== putA, Bifunctional protein PutA in Escherichia coli ==

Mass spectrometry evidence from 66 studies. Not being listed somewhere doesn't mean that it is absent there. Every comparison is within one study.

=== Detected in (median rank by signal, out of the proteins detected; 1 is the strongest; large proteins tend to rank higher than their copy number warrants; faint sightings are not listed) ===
- cultured cells (Escherichia coli with Piromyces finnis): rank 38 of 1600 (1 study)
- cultured cells (Escherichia coli with Escherichia phage hildybeyeler): rank 180 of 2400 (1 study)
- biofilm: rank 220 of 2100 (2 studies, 110 to 330)
- cultured cells (Escherichia coli with Escherichia virus T7): rank 350 of 2700 (1 study)
- cultured cells: rank 330 of 1900 (54 studies, middle half 200 to 720)

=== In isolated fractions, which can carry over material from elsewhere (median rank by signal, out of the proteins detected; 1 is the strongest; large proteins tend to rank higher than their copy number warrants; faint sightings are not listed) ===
- cultured cells, inclusion bodies: rank 54 of 1100 (1 study)
- colony biofilm, outer membrane and extracellular matrix: rank 44 of 610 (1 study)
- cultured cells, ribosomes: rank 78 of 660 (1 study)
- cultured cells, membrane vesicles: rank 130 of 1500 (1 study)
- cultured cells, membrane vesicles, gradient fraction 8: rank 150 of 2000 (1 study)
- cultured cells, outer membrane: rank 73 of 400 (1 study)
- cultured cells, membrane vesicles, gradient fraction 10: rank 130 of 1100 (1 study)
- cultured cells, Tris/Triton X-100-soluble fraction: rank 140 of 820 (1 study)
- cultured cells, Tris-soluble fraction: rank 160 of 830 (1 study)
- cultured cells, membrane vesicles, gradient fraction 7: rank 240 of 2000 (1 study)
- cultured cells, membrane vesicles, gradient fraction 11: rank 240 of 1900 (1 study)
- cultured cells, membranes: rank 270 of 2000 (1 study)
- cultured cells, membrane vesicles, gradient fraction 6: rank 300 of 2000 (1 study)
- cultured cells, protein aggregates: rank 330 of 2400 (1 study)
- cultured cells, Tris/SDS-soluble fraction: rank 190 of 650 (1 study)
- cultured cells, membrane vesicles, gradient fraction 5: rank 380 of 2000 (1 study)
- cultured cells, membrane vesicles, gradient fraction 4: rank 430 of 2000 (1 study)
- cultured cells, membrane vesicles, gradient fraction 3: rank 390 of 1600 (1 study)
- cultured cells, soluble high molecular weight fraction: rank 450 of 1800 (1 study)

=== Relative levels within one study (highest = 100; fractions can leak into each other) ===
- fractions of cultured cells: membrane vesicles, gradient fraction 8 100, membrane vesicles 98, membrane vesicles, gradient fraction 10 79, membrane vesicles, gradient fraction 7 71, down to membrane vesicles, gradient fraction 3 45
- fractions of cultured cells: Tris/Triton X-100-soluble fraction 100, Tris/SDS-soluble fraction 46, Tris-soluble fraction 45

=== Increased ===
- dnaKJ deletion vs wild type — Escherichia coli MG1655 cells grown in LB — 3x (n=2)
- dnaKJ and lon deletion vs wild type — Escherichia coli MG1655 cells grown in LB — 2.1x (n=2)
- ssrA deletion vs wild type, mid-log in LB — Escherichia coli BW25113 cultures — 1.6x (n=3)
- ssrA deletion vs wild type, both with pMW118 vector — Escherichia coli BW25113 cultures carrying the pMW118 vector — 1.7x (n=3)
- aerobic vs anaerobic growth, wild type — uropathogenic Escherichia coli CFT073 cells grown in MOPS glucose minimal medium — 1.7x (n=3)
- K4M-derived strains (cnFDH) vs K4e parent (psFDH), during mevalonate production — formatotrophic engineered Escherichia coli strains carrying a mevalonate pathway plasmid, grown on formate and glucose — 5.5x (n=4)
- K4M* strain vs K4e parental strain, during mevalonate production — engineered formatotrophic Escherichia coli K4 strains carrying the mevalonate pathway plasmid — 4.9x (n=4)
- evolved K4Me1 vs K4e parental strain, during mevalonate production — engineered formatotrophic Escherichia coli K4 strains carrying the mevalonate pathway plasmid — 7.7x (n=4)
- evolved K4Me2 vs K4e parental strain, during mevalonate production — engineered formatotrophic Escherichia coli K4 strains carrying the mevalonate pathway plasmid — 4.9x (n=4)
- glucose plus casamino acids vs glucose only, wild type — Escherichia coli BW25113 cells grown in M9 minimal medium — 26x (n=3)
- glucose plus casamino acids vs glucose only, argR deletion — Escherichia coli BW25113 cells grown in M9 minimal medium — 40x (n=3)
- glucose plus casamino acids vs glucose only, strain LY177 — Escherichia coli cells grown in M9 minimal medium — quantified only in LY177 CAA (n=3)
- EPEC-1 infection (2 h) vs uninfected — human SNU-C5 colorectal cancer cells — 15x (n=2)
- EPEC-2 infection (2 h) vs uninfected — human SNU-C5 colorectal cancer cells — 9x (n=2)
- EPEC-1 TirAA infection (2 h) vs uninfected — human SNU-C5 colorectal cancer cells — 17x (n=2)

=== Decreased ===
- pta mutant vs wild type — Escherichia coli cells — 2.8x (n=3)
- 90 min outgrowth vs stationary phase (0 min) — Escherichia coli K-12 cells growing in LB — 4x (n=2)
- early stationary phase vs exponential phase — Escherichia coli K-12 DH5α cells grown in M9LB medium — 2.2x (n=3)
- hfq deletion vs wild type — Escherichia coli K-12 MG1655 cells grown in Gutnick minimal medium and nitrogen-starved for 24 h — 1.3x (n=3)
- nitroxoline-resistant mutant M1 vs wild type — Escherichia coli ATCC 25922 grown to early stationary phase in Mueller-Hinton broth — 3.8x (n=4)
- nitroxoline-resistant mutant M7 vs wild type — Escherichia coli ATCC 25922 grown to early stationary phase in Mueller-Hinton broth — 5.3x (n=4)
- nitroxoline-resistant mutant M10 vs wild type — Escherichia coli ATCC 25922 grown to early stationary phase in Mueller-Hinton broth — 11x (n=4)
- lon E240K suppressor vs rnpA49 parent, both at 30 C — Escherichia coli K-12 MG1655 cultures — 2.7x (n=2)
- lon E240K suppressor vs rnpA49 parent, both at 40 C — Escherichia coli K-12 MG1655 cultures — 3.1x (n=2)
- 5x rnpA49 amplification vs rnpA49 parent, both at 30 C — Escherichia coli K-12 MG1655 cultures — 1.6x (n=2)
- 5x rnpA49 amplification vs rnpA49 parent, both at 40 C — Escherichia coli K-12 MG1655 cultures — 2.1x (n=2)
- corramycin (0.125x MIC) vs DMSO — Escherichia coli ATCC 25922 cells grown in LB to early stationary phase — 4.5x (n=4)

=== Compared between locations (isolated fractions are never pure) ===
- Tris/Triton X-100-soluble fraction vs Tris-soluble fraction — Escherichia coli K-12 MG1655 cells grown in LB to early stationary phase — 3.2x higher (n=3)